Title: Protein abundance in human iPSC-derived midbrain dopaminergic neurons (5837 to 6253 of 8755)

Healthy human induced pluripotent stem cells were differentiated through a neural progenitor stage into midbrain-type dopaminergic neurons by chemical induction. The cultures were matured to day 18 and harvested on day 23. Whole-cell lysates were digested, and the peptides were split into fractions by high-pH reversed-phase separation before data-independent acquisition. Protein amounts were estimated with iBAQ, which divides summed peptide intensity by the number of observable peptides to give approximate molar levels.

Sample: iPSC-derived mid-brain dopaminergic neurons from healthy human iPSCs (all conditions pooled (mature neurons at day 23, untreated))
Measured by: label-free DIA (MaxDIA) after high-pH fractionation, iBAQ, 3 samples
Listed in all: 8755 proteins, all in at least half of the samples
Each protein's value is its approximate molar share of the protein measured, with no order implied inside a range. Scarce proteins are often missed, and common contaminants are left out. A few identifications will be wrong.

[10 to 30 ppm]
AAR2, Protein AAR2 homolog
ABCD4, Lysosomal cobalamin transporter ABCD4
ABTB3, Ankyrin repeat- and BTB/POZ domain-containing protein 3
ACAP2, Arf-GAP with coiled-coil, ANK repeat and PH domain-containing protein 2
ACTR6, Actin-related protein 6
ACTR8, Actin-related protein 8
ACVR1, Activin receptor type-1
ACVR1B, Activin receptor type-1B
ADCY2, Adenylate cyclase type 2
ADGRB3, Adhesion G protein-coupled receptor B3
AFG2A, ATPase family gene 2 protein homolog A
ALG1, Chitobiosyldiphosphodolichol beta-mannosyltransferase
ALG9, Alpha-1,2-mannosyltransferase ALG9
AMOTL2, Angiomotin-like protein 2
ANAPC5, Anaphase-promoting complex subunit 5
ANKRD63, Ankyrin repeat domain-containing protein 63
ANO10, Anoctamin-10
ANO8, Anoctamin-8
AP4E1, AP-4 complex subunit epsilon-1
AP5M1, AP-5 complex subunit mu-1
APBA2, Amyloid-beta A4 precursor protein-binding family A member 2
APTX, Aprataxin
ARG1, Arginase-1
ARHGAP23, Rho GTPase-activating protein 23
ARHGEF40, Rho guanine nucleotide exchange factor 40
ARHGEF9, Rho guanine nucleotide exchange factor 9
ARL14EP, ARL14 effector protein
ASB6, Ankyrin repeat and SOCS box protein 6
ASIC4, Acid-sensing ion channel 4
ATXN1L, Ataxin-1-like
B9D1, B9 domain-containing protein 1
BAALC, Brain and acute leukemia cytoplasmic protein
BACE1, Beta-secretase 1
BARGIN, Bargin
BCL2, Apoptosis regulator Bcl-2
BICRA, BRD4-interacting chromatin-remodeling complex-associated protein
BLOC1S4, Biogenesis of lysosome-related organelles complex 1 subunit 4
BLTP2, Bridge-like lipid transfer protein family member 2
BLTP3B, Bridge-like lipid transfer protein family member 3B
BNIP2, BCL2/adenovirus E1B 19 kDa protein-interacting protein 2
BOP1, Ribosome biogenesis protein BOP1
BPTF, Nucleosome-remodeling factor subunit BPTF
BRD2, Bromodomain-containing protein 2
BRD7, Bromodomain-containing protein 7
BYSL, Bystin
C6orf47, Uncharacterized protein C6orf47
CACNG4, Voltage-dependent calcium channel gamma-4 subunit
CASP7, Caspase-7
CASP9, Caspase-9
CCDC177, Coiled-coil domain-containing protein 177
CCDC86, Coiled-coil domain-containing protein 86
CCSER1, Serine-rich coiled-coil domain-containing protein 1
CD109, CD109 antigen
CD2AP, CD2-associated protein
CDH11, Cadherin-11
CDH12, Cadherin-12
CDK6, Cyclin-dependent kinase 6
CDKL5, Cyclin-dependent kinase-like 5
CENPC, Centromere protein C
CEP192, Centrosomal protein of 192 kDa
CERS2, Ceramide synthase 2
CHPF, Chondroitin sulfate synthase 2
CINP, Cyclin-dependent kinase 2-interacting protein
CLYBL, Citramalyl-CoA lyase, mitochondrial
CNKSR2, Connector enhancer of kinase suppressor of ras 2
CNNM3, Metal transporter CNNM3
CNNM4, Metal transporter CNNM4
COL22A1, Collagen alpha-1(XXII) chain
COMMD8, COMM domain-containing protein 8
CPEB2, Cytoplasmic polyadenylation element-binding protein 2
CTR9, RNA polymerase-associated protein CTR9 homolog
CYB5R4, Cytochrome b5 reductase 4
DAG1, Dystroglycan 1
DCAF13, DDB1- and CUL4-associated factor 13
DENND2B, DENN domain-containing protein 2B
DENND4C, DENN domain-containing protein 4C
DHX32, Putative pre-mRNA-splicing factor ATP-dependent RNA helicase DHX32
DHX33, ATP-dependent RNA helicase DHX33
DIAPH2, Protein diaphanous homolog 2
DNAAF5, Dynein axonemal assembly factor 5
DNAJC2, DnaJ homolog subfamily C member 2
DNAJC30, DnaJ homolog subfamily C member 30, mitochondrial
DNTTIP1, Deoxynucleotidyltransferase terminal-interacting protein 1
DPF3, Zinc finger protein DPF3
DPYS, Dihydropyrimidinase
DUS2, tRNA-dihydrouridine(20) synthase [NAD(P)+]-like
DYNC2H1, Cytoplasmic dynein 2 heavy chain 1
E2F2, Transcription factor E2F2
EFCAB7, EF-hand calcium-binding domain-containing protein 7
ELOVL2, Very long chain fatty acid elongase 2
EPC1, Enhancer of polycomb homolog 1
EPPK1, Epiplakin
ERCC2, General transcription and DNA repair factor IIH helicase subunit XPD
ETFDH, Electron transfer flavoprotein-ubiquinone oxidoreductase, mitochondrial
ETNK1, Ethanolamine kinase 1
EXTL2, Exostosin-like 2
FAM120A, Constitutive coactivator of PPAR-gamma-like protein 1
FAM221A, Protein FAM221A
FASTKD1, FAST kinase domain-containing protein 1, mitochondrial
FBH1, F-box DNA helicase 1
FBLIM1, Filamin-binding LIM protein 1
FBRS, Probable fibrosin-1
FGFBP3, Fibroblast growth factor-binding protein 3
FIZ1, Flt3-interacting zinc finger protein 1
FUT11, GDP-fucose protein O-fucosyltransferase 4
GAD1, Glutamate decarboxylase 1
GALK2, N-acetylgalactosamine kinase
GALT, Galactose-1-phosphate uridylyltransferase
GAREM2, GRB2-associated and regulator of MAPK protein 2
GCK, Hexokinase-4
GCNT2, N-acetyllactosaminide beta-1,6-N-acetylglucosaminyl-transferase
GEMIN2, Gem-associated protein 2
GFRA1, GDNF family receptor alpha-1
GFRA2, GDNF family receptor alpha-2
GOLPH3L, Golgi phosphoprotein 3-like
GPATCH1, G patch domain-containing protein 1
GPATCH8, G patch domain-containing protein 8
GPC4, Glypican-4
GPC6, Glypican-6
GREB1, Protein GREB1
GRIK2, Glutamate receptor ionotropic, kainate 2
GRIN1, Glutamate receptor ionotropic, NMDA 1
GRM7, Metabotropic glutamate receptor 7
GSTCD, Glutathione S-transferase C-terminal domain-containing protein
GTPBP6, Putative GTP-binding protein 6
HABP4, Intracellular hyaluronan-binding protein 4
HACL1, 2-hydroxyacyl-CoA lyase 1
HAT1, Histone acetyltransferase type B catalytic subunit
HDAC4, Histone deacetylase 4
HDAC5, Histone deacetylase 5
HEATR6, HEAT repeat-containing protein 6
HMBOX1, Homeobox-containing protein 1
HOMEZ, Homeobox and leucine zipper protein Homez
HOOK2, Protein Hook homolog 2
HUNK, Hormonally up-regulated neu tumor-associated kinase
IBA57, Iron-sulfur cluster assembly factor IBA57, mitochondrial
IFT81, Intraflagellar transport protein 81 homolog
IGDCC3, Immunoglobulin superfamily DCC subclass member 3
INTS6, Integrator complex subunit 6
IQGAP2, Ras GTPase-activating-like protein IQGAP2
IRF2BP1, Interferon regulatory factor 2-binding protein 1
IRF3, Interferon regulatory factor 3
JAKMIP1, Janus kinase and microtubule-interacting protein 1
KCND2, A-type voltage-gated potassium channel KCND2
KCTD16, BTB/POZ domain-containing protein KCTD16
KDM2A, Lysine-specific demethylase 2A
KIF13B, Kinesin-like protein KIF13B
KIF26A, Kinesin-like protein KIF26A
KIRREL3, Kin of IRRE-like protein 3
KIT, Mast/stem cell growth factor receptor Kit
KLHDC8A, Kelch domain-containing protein 8A
KLHL2, Kelch-like protein 2
KMT5A, N-lysine methyltransferase KMT5A
KMT5C, Histone-lysine N-methyltransferase KMT5C
LAMB2, Laminin subunit beta-2
LGI1, Leucine-rich glioma-inactivated protein 1
LIMD2, LIM domain-containing protein 2
LIMK2, LIM domain kinase 2
LRCH3, DISP complex protein LRCH3
LRIF1, Ligand-dependent nuclear receptor-interacting factor 1
LRRC14, Leucine-rich repeat-containing protein 14
LRRC24, Leucine-rich repeat-containing protein 24
MAN2C1, Alpha-mannosidase 2C1
MAP7D2, MAP7 domain-containing protein 2
MAPK11, Mitogen-activated protein kinase 11
MBNL2, Muscleblind-like protein 2
MCMBP, Mini-chromosome maintenance complex-binding protein
MDC1, Mediator of DNA damage checkpoint protein 1
MDN1, Midasin
MED13, Mediator of RNA polymerase II transcription subunit 13
MEGF9, Multiple epidermal growth factor-like domains protein 9
METTL17, Ribosome assembly protein METTL17, mitochondrial
MGMT, Methylated-DNA--protein-cysteine methyltransferase
MGRN1, E3 ubiquitin-protein ligase MGRN1
MICU3, Calcium uptake protein 3, mitochondrial
MIS12, Protein MIS12 homolog
MOAP1, Modulator of apoptosis 1
MPPE1, Metallophosphoesterase 1
MPPED2, Metallophosphoesterase MPPED2
MSH3, DNA mismatch repair protein Msh3
MTA3, Metastasis-associated protein MTA3
MTNAP1, Mitochondrial nucleoid-associated protein 1
MYO16, Unconventional myosin-XVI
N4BP1, NEDD4-binding protein 1
NAA80, N-alpha-acetyltransferase 80
NARF, Nuclear prelamin A recognition factor
NCAPG, Condensin complex subunit 3
NCKIPSD, NCK-interacting protein with SH3 domain
NDUFS6, NADH dehydrogenase [ubiquinone] iron-sulfur protein 6, mitochondrial
NFRKB, Nuclear factor related to kappa-B-binding protein
NGDN, Neuroguidin
NGEF, Ephexin-1
NID1, Nidogen-1
NLK, Serine/threonine-protein kinase NLK
NOL10, Nucleolar protein 10
NPC1, NPC intracellular cholesterol transporter 1
NPTX1, Neuronal pentraxin-1
NSMCE1, Non-structural maintenance of chromosomes element 1 homolog
NT5DC1, 5'-nucleotidase domain-containing protein 1
NTMT1, N-terminal Xaa-Pro-Lys N-methyltransferase 1
NTNG1, Netrin-G1
NUAK1, NUAK family SNF1-like kinase 1
NUDT16, U8 snoRNA-decapping enzyme
NUDT4/NUDT4B, Diphosphoinositol polyphosphate phosphohydrolase 2
NUDT9, ADP-ribose pyrophosphatase, mitochondrial
OS9, Protein OS-9
PAAT, ATPase PAAT
PABPC1L2A, Polyadenylate-binding protein 1-like 2
PABPC5, Polyadenylate-binding protein 5
PALM2AKAP2, PALM2-AKAP2 fusion protein
PAQR4, Progestin and adipoQ receptor family member 4
PARG, Poly(ADP-ribose) glycohydrolase
PBX3, Pre-B-cell leukemia transcription factor 3
PCDHB15, Protocadherin beta-15
PCMTD2, Protein-L-isoaspartate O-methyltransferase domain-containing protein 2
PDCD2, Programmed cell death protein 2
PDSS2, All trans-polyprenyl-diphosphate synthase PDSS2
PER3, Period circadian protein homolog 3
PHF10, PHD finger protein 10
PHF20L1, PHD finger protein 20-like protein 1
PHF21B, PHD finger protein 21B
PHF24, PHD finger protein 24
PHF8, Histone lysine demethylase PHF8
PHLDA1, Pleckstrin homology-like domain family A member 1
PHLDA3, Pleckstrin homology-like domain family A member 3
PIAS1, E3 SUMO-protein ligase PIAS1
PIGW, Glucosaminyl-phosphatidylinositol-acyltransferase PIGW
PISD, Phosphatidylserine decarboxylase proenzyme, mitochondrial
PIWIL2, Piwi-like protein 2
PLCD3, 1-phosphatidylinositol 4,5-bisphosphate phosphodiesterase delta-3
PLCH2, 1-phosphatidylinositol 4,5-bisphosphate phosphodiesterase eta-2
PLOD2, Procollagen-lysine,2-oxoglutarate 5-dioxygenase 2
POGK, Pogo transposable element with KRAB domain
POLR3A, DNA-directed RNA polymerase III subunit RPC1
POLR3K, DNA-directed RNA polymerase III subunit RPC10
POMT1, Protein O-mannosyl-transferase 1
POP1, Ribonucleases P/MRP protein subunit POP1
PPIL2, RING-type E3 ubiquitin-protein ligase PPIL2
PPP1R12B, Protein phosphatase 1 regulatory subunit 12B
PPP2R1B, Serine/threonine-protein phosphatase 2A 65 kDa regulatory subunit A beta isoform
PPP2R5A, Serine/threonine-protein phosphatase 2A 56 kDa regulatory subunit alpha isoform
PRKAB2, 5'-AMP-activated protein kinase subunit beta-2
PRKACA, cAMP-dependent protein kinase catalytic subunit alpha
PRKCG, Protein kinase C gamma type
PRKCZ, Protein kinase C zeta type
PRKX/PRKY, cAMP-dependent protein kinase catalytic subunit PRKX
PRMT9, Protein arginine N-methyltransferase 9
PRORP, Mitochondrial ribonuclease P catalytic subunit
PRRC2B, Protein PRRC2B
PRRT3, Proline-rich transmembrane protein 3
PTPMT1, Phosphatidylglycerophosphatase and protein-tyrosine phosphatase 1
PTPRJ, Receptor-type tyrosine-protein phosphatase eta
PUS3, tRNA pseudouridine(38/39) synthase
QSOX2, Sulfhydryl oxidase 2
R3HCC1L, Coiled-coil domain-containing protein R3HCC1L
R3HDM2, R3H domain-containing protein 2
RAB36, Ras-related protein Rab-36
RAB3B, Ras-related protein Rab-3B
RAB40C, Ras-related protein Rab-40C
RABEPK, Rab9 effector protein with kelch motifs
RAD54L2, Helicase ARIP4
RADX, RPA-related protein RADX
RB1CC1, RB1-inducible coiled-coil protein 1
RBMX2, RNA-binding motif protein, X-linked 2
RCCD1, RCC1 domain-containing protein 1
RCE1, CAAX prenyl protease 2
RCL1, RNA 3'-terminal phosphate cyclase-like protein
RETREG2, Reticulophagy regulator 2
RETSAT, All-trans-retinol 13,14-reductase
RFC1, Replication factor C subunit 1
RFX3, Transcription factor RFX3
RGS10, Regulator of G-protein signaling 10
RGS8, Regulator of G-protein signaling 8
RILPL1, RILP-like protein 1
RNF157, E3 ubiquitin ligase RNF157
ROR2, Tyrosine-protein kinase transmembrane receptor ROR2
RPAIN, RPA-interacting protein
RPRD2, Regulation of nuclear pre-mRNA domain-containing protein 2
RPUSD2, Pseudouridylate synthase RPUSD2
RRP8, Ribosomal RNA-processing protein 8
RSPRY1, RING finger and SPRY domain-containing protein 1
RTL1, Retrotransposon-like protein 1
SCAF4, SR-related and CTD-associated factor 4
SCAP, Sterol regulatory element-binding protein cleavage-activating protein
SCARF2, Scavenger receptor class F member 2
SDC2, Syndecan-2
SDF2L1, Stromal cell-derived factor 2-like protein 1
SDK2, Protein sidekick-2
SELENOW, Selenoprotein W
SEMA4D, Semaphorin-4D
SEPSECS, O-phosphoseryl-tRNA(Sec) selenium transferase
SESN2, Sestrin-2
SETD1A, Histone-lysine N-methyltransferase SETD1A
SFXN5, Sideroflexin-5
SGSM2, Small G protein signaling modulator 2
SH3KBP1, SH3 domain-containing kinase-binding protein 1
SHANK1, SH3 and multiple ankyrin repeat domains protein 1
SHARPIN, Sharpin
SHC3, SHC-transforming protein 3
SHH, Sonic hedgehog protein
SIRT5, NAD-dependent protein deacylase sirtuin-5, mitochondrial
SLC18A2, Synaptic vesicular amine transporter
SLC1A1, Excitatory amino acid transporter 3
SLC25A32, Solute carrier family 25 member 32
SLC25A36, Solute carrier family 25 member 36
SLC26A10P, Putative solute carrier family 26 member 10P
SLC27A1, Long-chain fatty acid transport protein 1
SLC35A1, CMP-sialic acid transporter
SLC35A2, UDP-galactose translocator
SLC4A1AP, Kanadaptin
SLC4A7, Sodium bicarbonate cotransporter 3
SMAD2, Mothers against decapentaplegic homolog 2
SMAP, Small acidic protein
SMARCAL1, SWI/SNF-related matrix-associated actin-dependent regulator of chromatin subfamily A-like protein 1
SMC6, Structural maintenance of chromosomes protein 6
SMG7, Nonsense-mediated mRNA decay factor SMG7
SMIM12, Small integral membrane protein 12
SNCB, Beta-synuclein
SNIP1, Smad nuclear-interacting protein 1
SNX13, Sorting nexin-13
SNX29, Sorting nexin-29
SORBS3, Vinexin
SOWAHC, Ankyrin repeat domain-containing protein SOWAHC
SOX11, Transcription factor SOX-11
SP9, Transcription factor Sp9
SPATA2L, Spermatogenesis-associated protein 2-like protein
ST3GAL2, CMP-N-acetylneuraminate-beta-galactosamide-alpha-2,3-sialyltransferase 2
ST7, Suppressor of tumorigenicity 7 protein
STAT2, Signal transducer and activator of transcription 2
STK26, Serine/threonine-protein kinase 26
STON2, Stonin-2
STYX, Serine/threonine/tyrosine-interacting protein
SUFU, Suppressor of fused homolog
SULF2, Extracellular sulfatase Sulf-2
SUOX, Sulfite oxidase, mitochondrial
SV2C, Synaptic vesicle glycoprotein 2C
SYNE1, Nesprin-1
SYT13, Synaptotagmin-13
TAB2, TGF-beta-activated kinase 1 and MAP3K7-binding protein 2
TADA1, Transcriptional adapter 1
TADA2B, Transcriptional adapter 2-beta
TANK, TRAF family member-associated NF-kappa-B activator
TBC1D16, TBC1 domain family member 16
TBX5, T-box transcription factor TBX5
TENT4B, Terminal nucleotidyltransferase 4B
TERF1, Telomeric repeat-binding factor 1
TFB1M, Dimethyladenosine transferase 1, mitochondrial
TGOLN2, Trans-Golgi network integral membrane protein 2
TGS1, Trimethylguanosine synthase
THBS3, Thrombospondin-3
THEM4, Acyl-coenzyme A thioesterase THEM4
THOC7, THO complex subunit 7
TIAM1, Rho guanine nucleotide exchange factor TIAM1
TIGD1, Tigger transposable element-derived protein 1
TIMP1, Metalloproteinase inhibitor 1
TLE1, Transducin-like enhancer protein 1
TMEM121B, Transmembrane protein 121B
TMEM128, Transmembrane protein 128
TMEM135, Transmembrane protein 135
TMEM151A, Transmembrane protein 151A
TMEM192, Transmembrane protein 192
TMEM198, Transmembrane protein 198
TMEM25, Transmembrane protein 25
TMEM87A, Transmembrane protein 87A
TMEM94, Transmembrane protein 94
TMOD1, Tropomodulin-1
TPBG, Trophoblast glycoprotein
TPMT, Thiopurine S-methyltransferase
TRAFD1, TRAF-type zinc finger domain-containing protein 1
TRAPPC8, Trafficking protein particle complex subunit 8
TREX2, Three prime repair exonuclease 2
TRIM11, E3 ubiquitin-protein ligase TRIM11
TRIM27, Zinc finger protein RFP
TRIM62, E3 ubiquitin-protein ligase TRIM62
TRIP13, Pachytene checkpoint protein 2 homolog
TSHZ3, Teashirt homolog 3
TSPAN13, Tetraspanin-13
TTC27, Tetratricopeptide repeat protein 27
TTC3, E3 ubiquitin-protein ligase TTC3
TXNDC16, Thioredoxin domain-containing protein 16
UBE2G1, Ubiquitin-conjugating enzyme E2 G1
UBE2T, Ubiquitin-conjugating enzyme E2 T
UHRF2, E3 ubiquitin-protein ligase UHRF2
UNC5D, Netrin receptor UNC5D
UROD, Uroporphyrinogen decarboxylase
USP46, Ubiquitin carboxyl-terminal hydrolase 46
UTP25, U3 small nucleolar RNA-associated protein 25 homolog
UTP3, Something about silencing protein 10
VHL, von Hippel-Lindau disease tumor suppressor
VIPAS39, Spermatogenesis-defective protein 39 homolog
VPS26C, Vacuolar protein sorting-associated protein 26C
WASF2, Actin-binding protein WASF2
WDR19, WD repeat-containing protein 19
WDR43, WD repeat-containing protein 43
WDR73, Integrator complex assembly factor WDR73
WDR81, WD repeat-containing protein 81
WDR83, WD repeat domain-containing protein 83
WDR89, WD repeat-containing protein 89
XPO6, Exportin-6
YES1, Tyrosine-protein kinase Yes
YY1/YY2, Transcriptional repressor protein YY1
ZBTB12, Zinc finger and BTB domain-containing protein 12
ZBTB41, Zinc finger and BTB domain-containing protein 41
ZBTB46, Zinc finger and BTB domain-containing protein 46
ZBTB5, Zinc finger and BTB domain-containing protein 5
ZC3H3, Zinc finger CCCH domain-containing protein 3
ZCRB1, Zinc finger CCHC-type and RNA-binding motif-containing protein 1
ZFTRAF1, Zinc finger TRAF-type-containing protein 1
ZFYVE16, Zinc finger FYVE domain-containing protein 16
ZNF331, Zinc finger protein 331
ZNF385A, Zinc finger protein 385A
ZNF445, Zinc finger protein 445
ZNF609, Zinc finger protein 609
ZNF654, Zinc finger protein 654
ZNF709, Zinc finger protein 709
ZNF777, Zinc finger protein 777
ZZZ3, ZZ-type zinc finger-containing protein 3